ZMO1530 KpsF/GutQ family protein, Zymomonas mobilis

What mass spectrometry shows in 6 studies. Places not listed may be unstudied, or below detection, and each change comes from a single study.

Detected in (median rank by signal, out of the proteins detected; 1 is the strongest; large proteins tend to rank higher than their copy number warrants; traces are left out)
- cultured cells: rank 850 of 1500 (6 studies, 750 to 1100)

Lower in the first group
- aerobic vs anaerobic growth, rich medium, growth phase — Zymomonas mobilis ZM4 cells grown in rich medium with glucose — 3.1-fold (n=3)
- aerobic vs anaerobic growth, rich medium, stationary phase — Zymomonas mobilis ZM4 cells grown in rich medium with glucose — 14-fold (n=3)
- ammonium-limited shift to N2 fixation (1 h) vs ammonium-replete control at 1 h — anaerobic minimal-medium cultures of Zymomonas mobilis ZM4 grown on glucose — 2.9-fold (n=2)
- ammonium-limited shift to N2 fixation (2 h) vs ammonium-replete control at 2 h — anaerobic minimal-medium cultures of Zymomonas mobilis ZM4 grown on glucose — 8.5-fold (n=2)
- 6 h vs first sample during ammonium-limited shift to N2 fixation — anaerobic minimal-medium cultures of Zymomonas mobilis ZM4 grown on glucose — 2-fold (n=3)
- 100% hydrolysate vs minimal medium — Zymomonas mobilis ZM4 cultures grown anaerobically — 1.6-fold (n=3)
- 0.3 M ethanol vs untreated minimal medium — Zymomonas mobilis ZM4 cultures grown anaerobically — 1.8-fold (n=3)
- 0.6 M ethanol vs untreated minimal medium — Zymomonas mobilis ZM4 cultures grown anaerobically — 1.7-fold (n=3)
- 0.1 M isobutanol vs untreated minimal medium — Zymomonas mobilis ZM4 cultures grown anaerobically — 1.5-fold (n=4)